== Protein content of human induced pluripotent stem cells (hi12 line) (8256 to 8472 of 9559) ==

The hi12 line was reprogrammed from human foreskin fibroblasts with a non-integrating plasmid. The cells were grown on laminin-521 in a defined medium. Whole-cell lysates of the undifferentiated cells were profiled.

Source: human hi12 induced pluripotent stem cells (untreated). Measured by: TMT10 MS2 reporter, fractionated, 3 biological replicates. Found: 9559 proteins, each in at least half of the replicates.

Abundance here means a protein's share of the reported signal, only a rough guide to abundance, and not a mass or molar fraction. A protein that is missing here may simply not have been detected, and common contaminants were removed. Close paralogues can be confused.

8256. DIXDC1 (Dixin) [Q155Q3]  5.4 ppm
8257. SRRD (SRR1-like protein) [Q9UH36]  5.4 ppm
8258. DYNC2I2 (Cytoplasmic dynein 2 intermediate chain 2) [Q96EX3]  5.4 ppm
8259. MT-ND4 (NADH-ubiquinone oxidoreductase chain 4) [P03905]  5.4 ppm
8260. MTMR7 (Phosphatidylinositol-3-phosphate phosphatase MTMR7) [Q9Y216]  5.4 ppm
8261. NDUFAF5 (Arginine-hydroxylase NDUFAF5, mitochondrial) [Q5TEU4]  5.4 ppm
8262. FEM1A (Protein fem-1 homolog A) [Q9BSK4]  5.4 ppm
8263. PCOLCE2 (Procollagen C-endopeptidase enhancer 2) [Q9UKZ9]  5.4 ppm
8264. EFEMP1 (EGF-containing fibulin-like extracellular matrix protein 1) [Q12805]  5.4 ppm
8265. SUSD5 (Sushi domain-containing protein 5) [O60279]  5.4 ppm
8266. DYNLT2B (Dynein light chain Tctex-type protein 2B) [Q8WW35]  5.4 ppm
8267. CLEC3B (Tetranectin) [P05452]  5.4 ppm
8268. ASDURF (ASNSD1 upstream open reading frame protein) [L0R819]  5.4 ppm
8269. TEP1 (Telomerase protein component 1) [Q99973]  5.4 ppm
8270. TRAK1 (Trafficking kinesin-binding protein 1) [Q9UPV9]  5.3 ppm
8271. CMTR2 (Cap-specific mRNA (nucleoside-2'-O-)-methyltransferase 2) [Q8IYT2]  5.3 ppm
8272. SZT2 (KICSTOR complex protein SZT2) [Q5T011]  5.3 ppm
8273. ZNF189 (Zinc finger protein 189) [O75820]  5.3 ppm
8274. DAB1 (Disabled homolog 1) [O75553]  5.3 ppm
8275. RIT1 (GTP-binding protein Rit1) [Q92963]  5.3 ppm
8276. SYNJ1 (Synaptojanin-1) [O43426]  5.3 ppm
8277. POLK (DNA polymerase kappa) [Q9UBT6]  5.3 ppm
8278. CEP85L (Centrosomal protein of 85 kDa-like) [Q5SZL2]  5.3 ppm
8279. PDE3A (cGMP-inhibited 3',5'-cyclic phosphodiesterase 3A) [Q14432]  5.3 ppm
8280. RGS3 (Regulator of G-protein signaling 3) [P49796]  5.3 ppm
8281. ZDHHC6 (Palmitoyltransferase ZDHHC6) [Q9H6R6]  5.3 ppm
8282. DNAJC30 (DnaJ homolog subfamily C member 30, mitochondrial) [Q96LL9]  5.3 ppm
8283. AKR1B10 (Aldo-keto reductase family 1 member B10) [O60218]  5.3 ppm
8284. LSM5 (U6 snRNA-associated Sm-like protein LSm5) [Q9Y4Y9]  5.3 ppm
8285. UBP1 (Upstream-binding protein 1) [Q9NZI7]  5.3 ppm
8286. RND2 (Rho-related GTP-binding protein RhoN) [P52198]  5.3 ppm
8287. LRAT (Lecithin retinol acyltransferase) [O95237]  5.3 ppm
8288. PROSER3 (Proline and serine rich 3) [A0A2R8Y8D9]  5.3 ppm
8289. ZNF732 (Zinc finger protein 732) [B4DXR9]  5.3 ppm
8290. GDPGP1 (GDP-D-glucose phosphorylase 1) [Q6ZNW5]  5.3 ppm
8291. EZH1 (Histone-lysine N-methyltransferase EZH1) [Q92800]  5.3 ppm
8292. GLB1L3 (Beta-galactosidase-1-like protein 3) [Q8NCI6]  5.3 ppm
8293. SOAT1 (Sterol O-acyltransferase 1) [P35610]  5.3 ppm
8294. ERC2 (ERC protein 2) [O15083]  5.3 ppm
8295. FNTB (Protein farnesyltransferase subunit beta) [P49356]  5.3 ppm
8296. CHCHD7 (Coiled-coil-helix-coiled-coil-helix domain-containing protein 7) [Q9BUK0]  5.3 ppm
8297. HECW2 (E3 ubiquitin-protein ligase HECW2) [Q9P2P5]  5.3 ppm
8298. GPCPD1 (Glycerophosphocholine phosphodiesterase GPCPD1) [Q9NPB8]  5.3 ppm
8299. ZNF560 (Zinc finger protein 560) [Q96MR9]  5.2 ppm
8300. SLC22A17 (Solute carrier family 22 member 17) [Q8WUG5]  5.2 ppm
8301. BCL7B (B-cell CLL/lymphoma 7 protein family member B) [Q9BQE9]  5.2 ppm
8302. SCAMP5 (Secretory carrier-associated membrane protein 5) [Q8TAC9]  5.2 ppm
8303. LY75 (Lymphocyte antigen 75) [O60449]  5.2 ppm
8304. PELI2 (E3 ubiquitin-protein ligase pellino homolog 2) [Q9HAT8]  5.2 ppm
8305. KLHDC2 (Kelch domain-containing protein 2) [Q9Y2U9]  5.2 ppm
8306. IRF7 (Interferon regulatory factor 7) [Q92985]  5.2 ppm
8307. PDCD7 (Programmed cell death protein 7) [Q8N8D1]  5.2 ppm
8308. DENND4B (DENN domain-containing protein 4B) [O75064]  5.2 ppm
8309. GAS6 (Growth arrest-specific protein 6) [Q14393]  5.2 ppm
8310. LPIN3 (Phosphatidate phosphatase LPIN3) [Q9BQK8]  5.2 ppm
8311. TMEM143 (Transmembrane protein 143) [Q96AN5]  5.2 ppm
8312. TINAGL1 (Tubulointerstitial nephritis antigen-like) [Q9GZM7]  5.2 ppm
8313. ZNF142 (Zinc finger protein 142) [P52746]  5.2 ppm
8314. ZNF814 (Zinc finger protein 814) [B7Z6K7]  5.2 ppm
8315. TPD52L1 (Tumor protein D53) [Q16890]  5.2 ppm
8316. SLC8A2 (Sodium/calcium exchanger 2) [Q9UPR5]  5.2 ppm
8317. GPR180 (Integral membrane protein GPR180) [Q86V85]  5.2 ppm
8318. MBNL1 (Muscleblind-like protein 1) [Q9NR56]  5.2 ppm
8319. DHRSX (Polyprenol dehydrogenase) [Q8N5I4]  5.2 ppm
8320. CRTC1 (CREB-regulated transcription coactivator 1) [Q6UUV9]  5.2 ppm
8321. SBK1 (Serine/threonine-protein kinase SBK1) [Q52WX2]  5.1 ppm
8322. ANKRD16 (Ankyrin repeat domain-containing protein 16) [Q6P6B7]  5.1 ppm
8323. PMAIP1 (Phorbol-12-myristate-13-acetate-induced protein 1) [Q13794]  5.1 ppm
8324. SFXN5 (Sideroflexin-5) [Q8TD22]  5.1 ppm
8325. HLA-E (HLA class I histocompatibility antigen, alpha chain E) [P13747]  5.1 ppm
8326. FURIN (Furin) [P09958]  5.1 ppm
8327. UBE2V1 (Ubiquitin-conjugating enzyme E2 variant 1) [Q13404]  5.1 ppm
8328. ZNF836 (Zinc finger protein 836) [Q6ZNA1]  5.1 ppm
8329. RNF111 (E3 ubiquitin-protein ligase Arkadia) [Q6ZNA4]  5.1 ppm
8330. SLC25A36 (Solute carrier family 25 member 36) [Q96CQ1]  5.1 ppm
8331. MPHOSPH9 (M-phase phosphoprotein 9) [Q99550]  5.1 ppm
8332. ZBTB17 (Zinc finger and BTB domain-containing protein 17) [Q13105]  5.1 ppm
8333. CADM2 (Cell adhesion molecule 2) [Q8N3J6]  5.1 ppm
8334. INAVA (Innate immunity activator protein) [Q3KP66]  5.1 ppm
8335. ATXN7L3 (Ataxin-7-like protein 3) [Q14CW9]  5.1 ppm
8336. LENG9 (Leukocyte receptor cluster member 9) [Q96B70]  5.1 ppm
8337. PIGH (Phosphatidylinositol N-acetylglucosaminyltransferase subunit H) [Q14442]  5.1 ppm
8338. ZNF689 (Zinc finger protein 689) [Q96CS4]  5.1 ppm
8339. MARCHF5 (E3 ubiquitin-protein ligase MARCHF5) [Q9NX47]  5.1 ppm
8340. INTU (Protein inturned) [Q9ULD6]  5.1 ppm
8341. ABCC10 (ATP-binding cassette sub-family C member 10) [Q5T3U5]  5.1 ppm
8342. LETMD1 (LETM1 domain-containing protein 1) [Q6P1Q0]  5 ppm
8343. ADAM15 (Disintegrin and metalloproteinase domain-containing protein 15) [Q13444]  5 ppm
8344. FXYD6 (FXYD domain-containing ion transport regulator 6) [Q9H0Q3]  5 ppm
8345. FASTK (Fas-activated serine/threonine kinase) [Q14296]  5 ppm
8346. JMJD4 (2-oxoglutarate and iron-dependent oxygenase JMJD4) [Q9H9V9]  5 ppm
8347. SDHAF2 (Succinate dehydrogenase assembly factor 2, mitochondrial) [Q9NX18]  5 ppm
8348. RBKS (Ribokinase) [Q9H477]  5 ppm
8349. SPIN4 (Spindlin-4) [Q56A73]  5 ppm
8350. ARHGAP24 (Rho GTPase-activating protein 24) [Q8N264]  5 ppm
8351. CSNK1G2 (Casein kinase I isoform gamma-2) [P78368]  5 ppm
8352. SLC22A23 (Solute carrier family 22 member 23) [A1A5C7]  5 ppm
8353. FRMD6 (FERM domain-containing protein 6) [Q96NE9]  5 ppm
8354. CA4 (Carbonic anhydrase 4) [P22748]  5 ppm
8355. FUNDC1 (FUN14 domain-containing protein 1) [Q8IVP5]  5 ppm
8356. C19orf12 (Protein C19orf12) [Q9NSK7]  5 ppm
8357. BBS2 (BBSome complex member BBS2) [Q9BXC9]  5 ppm
8358. ZNF263 (Zinc finger protein 263) [O14978]  5 ppm
8359. EIF3CL (Eukaryotic translation initiation factor 3 subunit C-like protein) [B5ME19]  5 ppm
8360. PRR5L (Proline-rich protein 5-like) [Q6MZQ0]  5 ppm
8361. DEAF1 (Deformed epidermal autoregulatory factor 1 homolog) [O75398]  5 ppm
8362. TSKU (Tsukushi) [Q8WUA8]  5 ppm
8363. MIDN (Midnolin) [Q504T8]  5 ppm
8364. PEX2 (Peroxisome biogenesis factor 2) [P28328]  4.9 ppm
8365. TGFB3 (Transforming growth factor beta-3 proprotein) [P10600]  4.9 ppm
8366. BAD (Bcl2-associated agonist of cell death) [Q92934]  4.9 ppm
8367. SAYSD1 (SAYSvFN domain-containing protein 1) [Q9NPB0]  4.9 ppm
8368. RNF145 (RING finger protein 145) [Q96MT1]  4.9 ppm
8369. SPRYD3 (SPRY domain-containing protein 3) [Q8NCJ5]  4.9 ppm
8370. PTPRM (Receptor-type tyrosine-protein phosphatase mu) [P28827]  4.9 ppm
8371. NFKBIB (NF-kappa-B inhibitor beta) [Q15653]  4.9 ppm
8372. RGS2 (Regulator of G-protein signaling 2) [P41220]  4.9 ppm
8373. MCEE (Methylmalonyl-CoA epimerase, mitochondrial) [Q96PE7]  4.9 ppm
8374. A0A2R8Y611  4.9 ppm
8375. SLC35C1 (GDP-fucose transporter 1) [Q96A29]  4.9 ppm
8376. SH2B1 (SH2B adapter protein 1) [Q9NRF2]  4.9 ppm
8377. SOS2 (Son of sevenless homolog 2) [Q07890]  4.9 ppm
8378. GATC (Glutamyl-tRNA(Gln) amidotransferase subunit C, mitochondrial) [O43716]  4.9 ppm
8379. EPC2 (Enhancer of polycomb homolog 2) [Q52LR7]  4.9 ppm
8380. NDFIP1 (NEDD4 family-interacting protein 1) [Q9BT67]  4.9 ppm
8381. ZNF232 (Zinc finger protein 232) [Q9UNY5]  4.9 ppm
8382. SLC4A8 (Electroneutral sodium bicarbonate exchanger 1) [Q2Y0W8]  4.8 ppm
8383. ZNF567 (Zinc finger protein 567) [Q8N184]  4.8 ppm
8384. CHMP4C (Charged multivesicular body protein 4c) [Q96CF2]  4.8 ppm
8385. NAPB (Beta-soluble NSF attachment protein) [Q9H115]  4.8 ppm
8386. MIB2 (E3 ubiquitin-protein ligase MIB2) [Q96AX9]  4.8 ppm
8387. DNAJC18 (DnaJ homolog subfamily C member 18) [Q9H819]  4.8 ppm
8388. AOX1 (Aldehyde oxidase) [Q06278]  4.8 ppm
8389. ISL1 (Insulin gene enhancer protein ISL-1) [P61371]  4.8 ppm
8390. LSAMP (Limbic system-associated membrane protein) [Q13449]  4.8 ppm
8391. CPTP (Ceramide-1-phosphate transfer protein) [Q5TA50]  4.8 ppm
8392. ESRRA (Steroid hormone receptor ERR1) [P11474]  4.8 ppm
8393. R3HDM4 (R3H domain-containing protein 4) [Q96D70]  4.8 ppm
8394. SLC35G2 (Solute carrier family 35 member G2) [Q8TBE7]  4.8 ppm
8395. NMRK2 (Nicotinamide riboside kinase 2) [Q9NPI5]  4.8 ppm
8396. DGKE (Diacylglycerol kinase epsilon) [P52429]  4.8 ppm
8397. COL7A1 (Collagen alpha-1(VII) chain) [Q02388]  4.8 ppm
8398. ATF3 (Cyclic AMP-dependent transcription factor ATF-3) [P18847]  4.8 ppm
8399. STRA6 (Receptor for retinol uptake STRA6) [Q9BX79]  4.8 ppm
8400. KNDC1 (Kinase non-catalytic C-lobe domain-containing protein 1) [Q76NI1]  4.8 ppm
8401. HLA-G (HLA class I histocompatibility antigen, alpha chain G) [P17693]  4.8 ppm
8402. ID3 (DNA-binding protein inhibitor ID-3) [Q02535]  4.8 ppm
8403. CCT6B (T-complex protein 1 subunit zeta-2) [Q92526]  4.8 ppm
8404. TNFAIP1 (BTB/POZ domain-containing adapter for CUL3-mediated RhoA degradation protein 2) [Q13829]  4.7 ppm
8405. KIAA1958 (Uncharacterized protein KIAA1958) [Q8N8K9]  4.7 ppm
8406. BTBD8 (BTB/POZ domain-containing protein 8) [Q5XKL5]  4.7 ppm
8407. USP3 (Ubiquitin carboxyl-terminal hydrolase 3) [Q9Y6I4]  4.7 ppm
8408. KATNIP (Katanin-interacting protein) [O60303]  4.7 ppm
8409. NAALAD2 (N-acetylated-alpha-linked acidic dipeptidase 2) [Q9Y3Q0]  4.7 ppm
8410. SCG3 (Secretogranin-3) [Q8WXD2]  4.7 ppm
8411. SEMG1/SEMG2 (Semenogelin-1) [P04279]  4.7 ppm
8412. BAMBI (BMP and activin membrane-bound inhibitor homolog) [Q13145]  4.7 ppm
8413. TMEM67 (Meckelin) [Q5HYA8]  4.7 ppm
8414. EIF4EBP1 (Eukaryotic translation initiation factor 4E-binding protein 1) [Q13541]  4.7 ppm
8415. SLC2A13 (Proton myo-inositol cotransporter) [Q96QE2]  4.7 ppm
8416. APBA1 (Amyloid-beta A4 precursor protein-binding family A member 1) [Q02410]  4.7 ppm
8417. BMP1/TLL2 (Bone morphogenetic protein 1) [P13497]  4.7 ppm
8418. CELSR1 (Cadherin EGF LAG seven-pass G-type receptor 1) [Q9NYQ6]  4.6 ppm
8419. TRIM54 (Tripartite motif-containing protein 54) [Q9BYV2]  4.6 ppm
8420. HUNK (Hormonally up-regulated neu tumor-associated kinase) [P57058]  4.6 ppm
8421. PLEKHO1 (Pleckstrin homology domain-containing family O member 1) [Q53GL0]  4.6 ppm
8422. DXO (Decapping and exoribonuclease protein) [O77932]  4.6 ppm
8423. CCDC66 (Coiled-coil domain-containing protein 66) [A2RUB6]  4.6 ppm
8424. THAP9 (DNA transposase THAP9) [Q9H5L6]  4.6 ppm
8425. LCOR (Ligand-dependent corepressor) [Q96JN0]  4.6 ppm
8426. HACD1 (Very-long-chain (3R)-3-hydroxyacyl-CoA dehydratase 1) [B0YJ81]  4.6 ppm
8427. SPOCK1 (Testican-1) [Q08629]  4.6 ppm
8428. HMGXB3 (HMG domain-containing protein 3) [Q12766]  4.6 ppm
8429. TIGD2 (Tigger transposable element-derived protein 2) [Q4W5G0]  4.6 ppm
8430. GTDC1 (tRNA-queuosine alpha-mannosyltransferase) [Q4AE62]  4.6 ppm
8431. HIPK1 (Homeodomain-interacting protein kinase 1) [Q86Z02]  4.6 ppm
8432. BFAR (Bifunctional apoptosis regulator) [Q9NZS9]  4.6 ppm
8433. MXRA7 (Matrix-remodeling-associated protein 7) [P84157]  4.6 ppm
8434. UBIAD1 (UbiA prenyltransferase domain-containing protein 1) [Q9Y5Z9]  4.6 ppm
8435. CROT (Peroxisomal carnitine O-octanoyltransferase) [Q9UKG9]  4.6 ppm
8436. PGS1 (CDP-diacylglycerol--glycerol-3-phosphate 3-phosphatidyltransferase, mitochondrial) [Q32NB8]  4.6 ppm
8437. NPRL3 (GATOR1 complex protein NPRL3) [Q12980]  4.6 ppm
8438. TADA2A (Transcriptional adapter 2-alpha) [O75478]  4.6 ppm
8439. MREG (Melanoregulin) [Q8N565]  4.5 ppm
8440. ZBTB43 (Zinc finger and BTB domain-containing protein 43) [O43298]  4.5 ppm
8441. NFKBIL1 (NF-kappa-B inhibitor-like protein 1) [Q9UBC1]  4.5 ppm
8442. RAPGEF5 (Rap guanine nucleotide exchange factor 5) [A8MQ07]  4.5 ppm
8443. FAR2 (Fatty acyl-CoA reductase 2) [Q96K12]  4.5 ppm
8444. TMEM41A (Transmembrane protein 41A) [Q96HV5]  4.5 ppm
8445. DALRD3 (DALR anticodon-binding domain-containing protein 3) [Q5D0E6]  4.5 ppm
8446. ADCK1 (AarF domain-containing protein kinase 1) [Q86TW2]  4.5 ppm
8447. IPPK (Inositol-pentakisphosphate 2-kinase) [Q9H8X2]  4.5 ppm
8448. GAL3ST3 (Galactose-3-O-sulfotransferase 3) [Q96A11]  4.5 ppm
8449. ZNF211 (Zinc finger protein 211) [Q13398]  4.5 ppm
8450. COX8A (Cytochrome c oxidase subunit 8A, mitochondrial) [P10176]  4.5 ppm
8451. ADAT3 (Probable inactive tRNA-specific adenosine deaminase-like protein 3) [Q96EY9]  4.5 ppm
8452. MAP2K5 (Dual specificity mitogen-activated protein kinase kinase 5) [Q13163]  4.5 ppm
8453. PRSS12 (Neurotrypsin) [P56730]  4.5 ppm
8454. ZNF444 (Zinc finger protein 444) [Q8N0Y2]  4.5 ppm
8455. REPIN1 (DNA-binding protein REPIN1) [Q9BWE0]  4.5 ppm
8456. ARL4A (ADP-ribosylation factor-like protein 4A) [P40617]  4.5 ppm
8457. RAD51C (DNA repair protein RAD51 homolog 3) [O43502]  4.5 ppm
8458. MAPK8IP1 (C-Jun-amino-terminal kinase-interacting protein 1) [Q9UQF2]  4.5 ppm
8459. ADPRHL1 (ADP-ribosylhydrolase like 1) [A0A0U1RQK4]  4.5 ppm
8460. APOBEC3F (DNA dC->dU-editing enzyme APOBEC-3F) [Q8IUX4]  4.5 ppm
8461. ZNF205 (Transcriptional repressor RHIT) [O95201]  4.5 ppm
8462. KBTBD11 (Kelch repeat and BTB domain-containing protein 11) [O94819]  4.5 ppm
8463. LOXL3 (Lysyl oxidase homolog 3) [P58215]  4.5 ppm
8464. NDFIP2 (NEDD4 family-interacting protein 2) [Q9NV92]  4.5 ppm
8465. HDAC9 (Histone deacetylase 9) [Q9UKV0]  4.5 ppm
8466. NLK (Serine/threonine-protein kinase NLK) [Q9UBE8]  4.5 ppm
8467. SH3BGRL2 (SH3 domain-binding glutamic acid-rich-like protein 2) [Q9UJC5]  4.5 ppm
8468. HMBOX1 (Homeobox-containing protein 1) [Q6NT76]  4.5 ppm
8469. OGFRL1 (Opioid growth factor receptor-like protein 1) [Q5TC84]  4.5 ppm
8470. ADGRG2 (Adhesion G-protein coupled receptor G2) [Q8IZP9]  4.5 ppm
8471. USPL1 (SUMO-specific isopeptidase USPL1) [Q5W0Q7]  4.5 ppm
8472. ADAMTS16 (A disintegrin and metalloproteinase with thrombospondin motifs 16) [Q8TE57]  4.4 ppm